greA (Transcription elongation factor GreA), Pseudomonas aeruginosa

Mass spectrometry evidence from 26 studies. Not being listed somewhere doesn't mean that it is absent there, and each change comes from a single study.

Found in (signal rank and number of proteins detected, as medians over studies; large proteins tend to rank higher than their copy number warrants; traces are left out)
  intracellular in epithelial cells (Pseudomonas aeruginosa with Homo sapiens) — no. 240 of 4200 (1 study)
  cultured cells — no. 200 of 2300 (19 studies, middle half 150 to 340)
  cultured cells (Pseudomonas aeruginosa with Pseudomonas phage phiKZ) — no. 510 of 3000 (2 studies, 270 to 750)
  cultured cells (Pseudomonas aeruginosa with Achromobacter xylosoxidans) — no. 430 of 840 (1 study)
  cultured cells (Pseudomonas aeruginosa with Pseudomonas phage WCHPA-P1) — no. 1100 of 3400 (1 study)

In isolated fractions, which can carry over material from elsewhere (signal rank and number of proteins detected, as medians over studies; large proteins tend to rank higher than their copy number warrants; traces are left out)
  cultured cells, soluble fraction — no. 92 of 2200 (1 study)
  cultured cells, membranes — no. 210 of 3600 (1 study)
  cultured cells, cell surface — no. 190 of 930 (1 study)
  cultured cells, extracellular vesicles — no. 330 of 1800 (1 study)

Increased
  Pseudomonas aeruginosa cultured in LB medium to early stationary phase | oxaborole-resistant mutant 5 vs wild type | 1.6-fold (n=4)
  Pseudomonas aeruginosa cultured in LB medium to early stationary phase | oxaborole-resistant mutant 10 vs wild type | 1.5-fold (n=4)
  Pseudomonas aeruginosa cultured in LB medium to early stationary phase | oxaborole-resistant mutant 11 vs wild type | 1.6-fold (n=4)
  Pseudomonas aeruginosa UCBPP-PA14 cells in MOPS minimal medium | nutrient-replete growth vs 48 h nitrogen starvation | 3.3-fold (n=4)

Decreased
  Pseudomonas aeruginosa clinical isolate LESB58 grown in cation-adjusted Mueller-Hinton broth | carbenicillin (4 h) vs untreated 4 h control | 2.1-fold (n=4)

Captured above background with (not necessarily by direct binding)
  probe-labelled, biotin-enriched proteins from Pseudomonas aeruginosa PAO1 cells | heme probe IW02 vs DMSO | 3.3-fold (n=4)
  streptavidin enrichments of D3 probe-labelled proteins from Pseudomonas aeruginosa PAO1 cells | 20 µM D3 probe enrichment vs DMSO | 3.2-fold (n=4)
  streptavidin enrichments of D3 probe-labelled proteins from Pseudomonas aeruginosa PAO1 cells | 50 µM D3 probe enrichment vs DMSO | 3.5-fold (n=4)
  streptavidin enrichments of D3 probe-labelled proteins from Pseudomonas aeruginosa PAO1 cells | 100 µM D3 probe enrichment vs DMSO | 3.5-fold (n=4)

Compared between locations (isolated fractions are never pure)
  Pseudomonas aeruginosa UCBPP-PA14 cells grown in minimal medium | polyphosphate granule-enriched pellet vs whole cell lysate | quantified only in Whole lysate (n=2)